# Dmel\CG12065 – Uncharacterized protein, isoform G in Drosophila melanogaster

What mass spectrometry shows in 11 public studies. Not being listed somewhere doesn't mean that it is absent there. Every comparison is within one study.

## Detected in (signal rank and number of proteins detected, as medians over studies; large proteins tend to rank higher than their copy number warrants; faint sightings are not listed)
- S2 cells | no. 290 of 1400 (1 study)
- S2R+ cells | no. 530 of 4200 (1 study)
- S2 cells (Drosophila melanogaster with Cricket paralysis virus) | no. 300 of 1400 (1 study)
- prepupa | no. 840 of 6900 (1 study)
- head | no. 1300 of 5300 (3 studies, 880 to 1400)
- larva | no. 1600 of 5100 (2 studies, 960 to 2300)
- testis | no. 3500 of 5700 (1 study)

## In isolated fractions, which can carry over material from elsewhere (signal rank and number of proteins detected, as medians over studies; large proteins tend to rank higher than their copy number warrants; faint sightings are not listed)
- L2-4 cells, cytoplasm | no. 260 of 3300 (1 study)
- L2-4 cells, soluble nuclear extract | no. 360 of 3800 (1 study)
- L2-4 cells, chromatin | no. 380 of 3400 (1 study)
- L2-4 cells, membranes | no. 450 of 3900 (1 study)

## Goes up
- salm knockdown vs wild type — indirect flight muscles of adult Drosophila melanogaster — 3.4x (n=2)
- POLγ exonuclease-deficient mtDNA mutator vs tamas wild-type control — whole third instar Drosophila melanogaster larvae — 1.5x (n=4)

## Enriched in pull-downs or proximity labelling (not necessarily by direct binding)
- dSTING-MiniTurbo pull-down vs EGFP control — streptavidin pull-downs of biotinylated proteins from Drosophila S2 cells — 4.6x (n=6)